## erv-1, Endoplasmic reticulum vesicle protein 25 in Neurospora crassa

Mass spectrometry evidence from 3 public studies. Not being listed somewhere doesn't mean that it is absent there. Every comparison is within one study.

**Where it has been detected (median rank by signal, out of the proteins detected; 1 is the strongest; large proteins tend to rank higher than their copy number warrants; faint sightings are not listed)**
- mycelium  rank 1400 of 3600 (1 study)
- cultured cells  rank 1400 of 3200 (2 studies, 1300 to 1500)
- conidia  rank 1900 of 3600 (1 study)